# queF, NADPH-dependent 7-cyano-7-deazaguanine reductase, Helicobacter pylori

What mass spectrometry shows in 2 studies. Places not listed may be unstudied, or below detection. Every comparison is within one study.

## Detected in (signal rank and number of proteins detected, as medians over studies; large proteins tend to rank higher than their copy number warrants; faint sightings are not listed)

cultured cells — #550 of 1900 (2 studies, 440 to 660)

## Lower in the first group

trypsin shaving vs no trypsin, 10 min, unfixed cells — shaving supernatant of live Helicobacter pylori strain J99 cells — 1.9× (n=4)
trypsin shaving vs no trypsin, 20 min, unfixed cells — shaving supernatant of live Helicobacter pylori strain J99 cells — 1.9× (n=4)
trypsin shaving vs no trypsin, 30 min, unfixed cells — shaving supernatant of live Helicobacter pylori strain J99 cells — 2.1× (n=4)
trypsin shaving vs no trypsin, 20 min, PFA-fixed cells — shaving supernatant of live Helicobacter pylori strain J99 cells — 1.5× (n=4)